Macaca fascicularis Ribose-phosphate pyrophosphokinase 2 (PRPS2) [Q4R4R7]

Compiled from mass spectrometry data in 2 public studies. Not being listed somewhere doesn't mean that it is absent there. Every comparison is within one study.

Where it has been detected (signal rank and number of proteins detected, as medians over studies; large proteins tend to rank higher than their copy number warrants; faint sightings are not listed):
cerebral cortex | rank 1800 of 5300 (1 study)
liver | rank 1700 of 4300 (1 study)
spinal cord | rank 2400 of 5200 (1 study)